# LOC100811698 (Signal recognition particle 54 kDa protein) in Glycine max [I1KGZ5]

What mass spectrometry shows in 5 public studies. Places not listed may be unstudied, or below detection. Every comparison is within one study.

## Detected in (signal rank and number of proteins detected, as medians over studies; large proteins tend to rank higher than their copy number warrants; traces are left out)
seed: no. 820 of 3500 (1 study)
leaf: no. 2000 of 7200 (1 study)
radicle: no. 1400 of 3100 (1 study)
alternative protein food: no. 1900 of 4300 (1 study)
root: no. 3600 of 5500 (1 study)